Title: Homo sapiens Fragile X messenger ribonucleoprotein 1 (FMR1) (entries 1 to 209 of 629)

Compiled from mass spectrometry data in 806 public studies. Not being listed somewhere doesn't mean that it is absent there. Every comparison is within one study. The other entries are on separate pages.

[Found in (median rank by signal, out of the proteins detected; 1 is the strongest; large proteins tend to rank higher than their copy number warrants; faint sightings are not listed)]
- D283 Med cells: no. 880 of 9600 (1 study)
- KCNR cells: no. 970 of 8700 (1 study)
- COR-L24 cells: no. 980 of 8500 (1 study)
- MAST109 cells: no. 1100 of 8700 (1 study)
- Mast97 cells: no. 1100 of 8700 (1 study)
- MCF7-TR cells: no. 700 of 3100 (1 study)
- SCaBER cells: no. 940 of 5400 (1 study)
- HCCLM3 cells: no. 1000 of 5800 (1 study)
- embryoid bodies: no. 1200 of 7200 (1 study)
- KBM-7 cells: no. 1200 of 7500 (1 study)
- TIG-3 cells: no. 1100 of 6700 (1 study)
- BT-549 cells: no. 1100 of 5900 (4 studies, 910 to 1300)
- SEM cells: no. 1300 of 8100 (1 study)
- pancreatic neuroendocrine neoplasm: no. 1200 of 7000 (1 study)
- OVCAR-3 cells: no. 1300 of 7300 (3 studies, 910 to 2700)
- SNU-C5 cells (Homo sapiens with Escherichia coli): no. 1500 of 9100 (1 study)
- PEO1 cells: no. 1200 of 6300 (1 study)
- iPSC-derived neuronal cells: no. 1400 of 7600 (1 study)
- pleura: no. 1200 of 5500 (1 study)
- SNU-C5 cells: no. 1500 of 8000 (1 study)
- cholangiocytes: no. 1400 of 7500 (1 study)
- Merkel cell carcinoma xenograft tumor (Homo sapiens with Mus musculus): no. 1700 of 11000 (1 study)
- TT cells: no. 1500 of 8100 (1 study)
- kidney cortex: no. 1000 of 3600 (2 studies, 220 to 1800)
- GSC456 glioblastoma stem cells: no. 1400 of 7000 (1 study)
- KM12SM cells: no. 1400 of 6700 (1 study)
- NCI-H929 cells: no. 1600 of 8500 (1 study)
- OV81.2 cells: no. 1500 of 7200 (1 study)
- urothelial cells (Homo sapiens with BK polyomavirus): no. 1600 of 7500 (1 study)
- Panc 10.05 cells: no. 1300 of 5500 (1 study)
- urothelial cells: no. 1600 of 7500 (1 study)
- dentate gyrus: no. 1300 of 4900 (1 study)
- HEK293T cells (Homo sapiens with Severe acute respiratory syndrome coronavirus 2): no. 1400 of 5200 (1 study)
- HEK293T cells (Homo sapiens with Human immunodeficiency virus 2): no. 560 of 890 (1 study)
- OV231 cells: no. 1600 of 7200 (1 study)
- retinal pigment epithelium: no. 1600 of 7100 (1 study)
- iPSC-derived neural cells: no. 1700 of 8300 (1 study)
- glioma stem cells: no. 1400 of 5300 (2 studies, 1100 to 1700)
- renal proximal tubular epithelial cells: no. 1700 of 7500 (1 study)
- SW1990 cells: no. 1600 of 7000 (1 study)
- melanoma: no. 1700 of 7300 (1 study)
- luminal progenitor cells: no. 1500 of 5800 (1 study)
- Hep3B2.1-7 cells: no. 1600 of 6600 (1 study)
- A-498 cells: no. 1700 of 7400 (1 study)
- foreskin fibroblasts: no. 1700 of 7200 (1 study)
- MEL202 R625G-DEG cells: no. 1800 of 7900 (1 study)
- tumor: no. 1600 of 6200 (1 study)
- HEK293 Flp-In cells: no. 1800 of 8400 (1 study)
- renal proximal tubular epithelial cells (Homo sapiens with BK polyomavirus): no. 1700 of 7500 (1 study)
- iPSC-derived retinal pigment epithelium: no. 1800 of 7600 (1 study)
- SK-MEL-28 cells: no. 2100 of 11000 (1 study)
- neurons: no. 1600 of 5800 (1 study)
- GP2d cells: no. 1600 of 6200 (1 study)
- ovarian clear cell carcinoma cells: no. 1600 of 6100 (1 study)
- valve interstitial cells: no. 1800 of 7600 (1 study)
- HEK293T cells: no. 1600 of 5400 (41 studies, middle half 1300 to 1900)
- NCI-H1568 cells: no. 1800 of 7200 (1 study)
- cancer-associated fibroblasts: no. 1800 of 6700 (2 studies, 970 to 2600)
- 293T cells: no. 1600 of 5400 (2 studies, 1100 to 2100)
- choroid plexus organoids: no. 1700 of 6300 (1 study)
- pluripotent stem cell-derived neurons: no. 1400 of 4100 (1 study)
- HK-2 cells (Homo sapiens with Severe acute respiratory syndrome coronavirus 2): no. 1500 of 4300 (1 study)
- Purkinje cells: no. 1300 of 3400 (1 study)
- C-28/I2 cells: no. 1400 of 3800 (1 study)
- OECM-1 cells: no. 1800 of 6700 (1 study)
- cortical organoids: no. 1600 of 4900 (4 studies, 1400 to 2200)
- differentiated neurons: no. 1300 of 3200 (1 study)
- ovarian carcinoma: no. 1500 of 4400 (1 study)
- metastatic tumor: no. 1000 of 2100 (1 study)
- iPSC-derived myoblasts: no. 1700 of 5700 (1 study)
- LS1034 cells: no. 2000 of 7900 (1 study)
- cortical plate: no. 1100 of 2600 (1 study)
- BJ-5ta cells: no. 1800 of 6400 (1 study)
- double-positive cells: no. 1700 of 5800 (1 study)
- KMS-34 cells: no. 1600 of 4700 (1 study)
- SKOV3-IP1 cells: no. 1800 of 6300 (1 study)
- iPSC-derived cardioids: no. 1600 of 4600 (1 study)
- placental villi (Homo sapiens with Zika virus): no. 1300 of 3200 (1 study)
- DAOY cells: no. 1900 of 7000 (1 study)
- KYSE-270 cells: no. 2100 of 8300 (1 study)
- 293T cells (Homo sapiens with Severe acute respiratory syndrome coronavirus 2): no. 2000 of 7600 (1 study)
- astrocytes (Homo sapiens with Human immunodeficiency virus 1 with Severe acute respiratory syndrome coronavirus 2): no. 1700 of 5600 (1 study)
- lymphoma cell lines: no. 2200 of 9100 (1 study)
- NALM-6 cells: no. 2100 of 8100 (1 study)
- 1BR3-hTERT cells: no. 2000 of 7400 (1 study)
- T2 cells: no. 1600 of 4700 (1 study)
- HaCaT cells: no. 1700 of 4900 (6 studies, 990 to 2500)
- MCF-7 cells: no. 1900 of 6400 (20 studies, middle half 1600 to 2300)
- Ewing sarcoma xenograft tumors (Homo sapiens with Mus musculus): no. 1800 of 5600 (1 study)
- astrocytes (Homo sapiens with Severe acute respiratory syndrome coronavirus 2): no. 1800 of 5600 (1 study)
- Ishikawa cells: no. 1800 of 5400 (2 studies, 1300 to 2200)
- MDA-MB-468 cells: no. 1800 of 5600 (5 studies, 1000 to 3200)
- Flp-In 293 cells: no. 2100 of 7700 (1 study)
- pancreatic duct-like organoids: no. 1800 of 5200 (2 studies, 1400 to 2200)
- placental villi: no. 1400 of 3200 (1 study)
- MCF7 and T47D cells: no. 2100 of 7400 (1 study)
- neural progenitor cells: no. 1900 of 5700 (5 studies, 1400 to 3000)
- HEK293 cells: no. 1900 of 6000 (41 studies, middle half 1500 to 2300)
- LPS141 cells: no. 2000 of 6600 (1 study)
- telencephalic organoids: no. 1900 of 5900 (1 study)
- brain: no. 1800 of 5100 (3 studies, 1600 to 2700)
- astrocytes: no. 1900 of 5600 (1 study)
- iPSC-derived cardiac cells: no. 2100 of 6800 (1 study)
- A673 cells: no. 1900 of 5900 (2 studies, 1600 to 2300)
- SNU-423 cells: no. 2100 of 6600 (1 study)
- gastric cancer cell lines: no. 2200 of 7500 (1 study)
- metastatic pancreatic ductal adenocarcinoma tumor: no. 2100 of 7000 (1 study)
- SU.86.86 cells: no. 2300 of 7900 (1 study)
- HUVEC-CS cells: no. 2000 of 5900 (1 study)
- naive pluripotent stem cells: no. 1700 of 4300 (1 study)
- ARPE-19 cells: no. 2100 of 6600 (2 studies, 1800 to 2400)
- U-87 MG cells: no. 2200 of 7400 (3 studies, 1700 to 2400)
- WaGa cells (Homo sapiens with Merkel cell polyomavirus): no. 1700 of 4200 (1 study)
- differentiated neural progenitor cells: no. 2000 of 5900 (1 study)
- SK-MEL-147 cells: no. 2300 of 8000 (1 study)
- iPSC-derived neurons: no. 2100 of 6800 (6 studies, 1100 to 3000)
- SUM159PT cells: no. 2000 of 6000 (4 studies, 1200 to 2700)
- A431 cells: no. 2300 of 8000 (2 studies, 2200 to 2400)
- HAP1 cells: no. 2200 of 7100 (11 studies, middle half 1800 to 2400)
- 1321N1 cells: no. 2700 of 11000 (1 study)
- testis: no. 2000 of 5700 (1 study)
- Huh7 cells (Homo sapiens with MERS coronavirus): no. 2200 of 6900 (1 study)
- iPSC-derived cardiomyocytes: no. 2100 of 6400 (4 studies, 2000 to 2400)
- HK-2 cells: no. 1800 of 4600 (2 studies, 1600 to 2000)
- BLM cells: no. 2300 of 7700 (1 study)
- T24 cells: no. 2100 of 6100 (2 studies, 1100 to 3000)
- NCI-H1975 cells: no. 2000 of 5500 (2 studies, 1800 to 2100)
- brain organoids (Homo sapiens with Oropouche virus): no. 1900 of 5200 (1 study)
- SK-OV-3 cells: no. 1800 of 4400 (4 studies, 1500 to 2400)
- LS180 cells: no. 2800 of 11000 (1 study)
- HD-MB03 cells: no. 1800 of 4300 (2 studies, 1400 to 2000)
- HT-1080 cells: no. 2400 of 8200 (3 studies, 2200 to 2700)
- OPM-2 cells: no. 2400 of 8100 (1 study)
- A549 cells (Homo sapiens with Human adenovirus C serotype 5): no. 2000 of 5600 (1 study)
- THP-1 cells: no. 2100 of 6000 (11 studies, middle half 2000 to 2600)
- Ewing sarcoma cells: no. 2300 of 7300 (1 study)
- Flp-In T-REx 293 cells: no. 2500 of 8300 (1 study)
- low-grade serous ovarian carcinoma cell lines: no. 2000 of 5500 (1 study)
- AMO-1 cells: no. 2000 of 5300 (1 study)
- pericytes: no. 2200 of 6500 (1 study)
- Calu-3 cells: no. 2400 of 7400 (2 studies, 2200 to 2500)
- Hs 578T cells: no. 2100 of 5600 (2 studies, 1900 to 2200)
- MEG-01 cells: no. 2300 of 7300 (2 studies, 2200 to 2500)
- U1 cells (Homo sapiens with Human immunodeficiency virus 1): no. 2200 of 6400 (1 study)
- cancer cell lines: no. 2300 of 6900 (2 studies, 2100 to 2500)
- MNT-1 cells: no. 2100 of 5800 (2 studies, 2000 to 2200)
- Calu-3 cells (Homo sapiens with Severe acute respiratory syndrome coronavirus 2): no. 2400 of 7400 (4 studies, 1900 to 2700)
- breast: no. 2200 of 6600 (2 studies, 1900 to 2600)
- A549 cells: no. 2200 of 6500 (24 studies, middle half 1800 to 2700)
- medulloblastoma: no. 2400 of 7700 (2 studies, 2200 to 2700)
- A549 cells (Homo sapiens with Simian adenovirus Y25 with Severe acute respiratory syndrome coronavirus 2): no. 2200 of 6400 (1 study)
- cerebral organoids: no. 2100 of 5700 (8 studies, middle half 1800 to 2500)
- MKL-1 cells (Homo sapiens with Merkel cell polyomavirus): no. 1800 of 3900 (1 study)
- OCI-Ly1 cells: no. 2500 of 7900 (1 study)
- ventricular zone: no. 1400 of 2600 (1 study)
- cultured cancer cells: no. 2600 of 8300 (1 study)
- SW480 cells: no. 2300 of 6900 (7 studies, 1300 to 3200)
- PSN1 cells: no. 2700 of 8900 (1 study)
- midbrain organoids: no. 2200 of 6300 (1 study)
- LP-1 cells: no. 2500 of 8100 (1 study)
- mammary xenograft tumor (Homo sapiens with Mus musculus): no. 2500 of 8100 (1 study)
- mesangial cells: no. 2300 of 6800 (1 study)
- HT-29 cells: no. 2400 of 7100 (6 studies, 590 to 3500)
- BT-20 cells: no. 2200 of 6000 (2 studies, 1700 to 2700)
- T-ALL cells: no. 2400 of 7500 (1 study)
- A431/CCKBR cells: no. 1700 of 3500 (1 study)
- A549-ACE2 cells (Homo sapiens with Severe acute respiratory syndrome-related coronavirus): no. 2100 of 5700 (1 study)
- HSMM-C3 cells: no. 1800 of 4100 (1 study)
- Huh7 cells (Homo sapiens with Severe acute respiratory syndrome coronavirus 2): no. 2200 of 5900 (2 studies, 2100 to 2300)
- HaCaT cells (Homo sapiens with Human alphaherpesvirus 1): no. 2200 of 5800 (1 study)
- RT-112 cells: no. 1400 of 2600 (2 studies, 1200 to 1600)
- induced neurons: no. 2500 of 7600 (3 studies, 1700 to 2700)
- HLE-B3 cells: no. 1900 of 4600 (1 study)
- DKFZ-BT40 cells: no. 2200 of 5600 (1 study)
- neuroepithelial stem cells: no. 1600 of 3200 (1 study)
- neural stem cells: no. 2600 of 8400 (2 studies, 1900 to 3400)
- proximal tubular epithelial cells: no. 2300 of 6400 (1 study)
- U937 cells: no. 2200 of 5800 (5 studies, 1300 to 3300)
- HEL cells: no. 2100 of 5500 (1 study)
- iPSC-derived cortical neurons: no. 2100 of 5500 (2 studies, 1700 to 2600)
- CHP-212 cells: no. 1300 of 1900 (1 study)
- kidney: no. 1900 of 4500 (3 studies, 1400 to 2100)
- A549-ACE2 cells (Homo sapiens with Severe acute respiratory syndrome coronavirus 2): no. 2200 of 5700 (3 studies, 1500 to 2500)
- glioblastoma cells: no. 2400 of 6800 (4 studies, 1200 to 3900)
- K029A cells: no. 2400 of 6600 (1 study)
- cerebral cortex: no. 2300 of 6200 (2 studies, 2200 to 2300)
- MDA-MB-231 cells: no. 2200 of 5700 (22 studies, middle half 2000 to 2700)
- NCI-H660 cells: no. 2800 of 9500 (1 study)
- RKO cells: no. 2200 of 5900 (7 studies, 1100 to 2500)
- BEAS-2B cells: no. 2100 of 5100 (2 studies, 1700 to 2500)
- AsPC-1 cells: no. 2100 of 5300 (2 studies, 1800 to 2500)
- pancreatic cancer cells: no. 2300 of 6300 (3 studies, 1900 to 2900)
- ovarian tumor: no. 2500 of 7300 (3 studies, 1900 to 2600)
- pancreatic stellate cells: no. 1900 of 4200 (1 study)
- MD55A3 cells: no. 2600 of 7700 (1 study)
- MelJuSo cells: no. 2400 of 6700 (1 study)
- Jurkat cells: no. 2400 of 6800 (11 studies, middle half 2200 to 3400)
- lentoid bodies: no. 2800 of 8700 (1 study)
- dermal microvascular endothelial cells: no. 2400 of 6700 (2 studies, 2200 to 2600)
- Panc-1 cells: no. 2400 of 6600 (5 studies, 2300 to 3100)
- H441 cells: no. 2600 of 7600 (3 studies, 1400 to 3400)
- LM3 cells: no. 2200 of 5300 (1 study)
- Huh7 xenograft tumor (Homo sapiens with Mus musculus): no. 2000 of 4400 (1 study)
- DKFZ-BT66 cells: no. 2300 of 5700 (1 study)
- medulloblastoma tumor: no. 2700 of 8300 (1 study)
- HMC3 cells: no. 2700 of 8100 (2 studies, 2500 to 2900)
- nasal epithelium ALI culture (Homo sapiens with Severe acute respiratory syndrome coronavirus 2): no. 2000 of 4300 (1 study)
- 2102Ep cells: no. 1700 of 3200 (1 study)
- fibroblasts (Homo sapiens with Human betaherpesvirus 5): no. 2500 of 6900 (1 study)